== ACRV1 – Acrosomal protein SP-10 in Homo sapiens [P26436] ==

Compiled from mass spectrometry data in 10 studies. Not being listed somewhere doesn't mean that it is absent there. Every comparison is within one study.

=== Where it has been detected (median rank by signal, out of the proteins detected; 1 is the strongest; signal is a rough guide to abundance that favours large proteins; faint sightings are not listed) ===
* sperm | no. 340 of 2600 (9 studies, middle half 42 to 400)
* semen | no. 360 of 1300 (2 studies, 320 to 410)
* seminal plasma | no. 460 of 780 (1 study)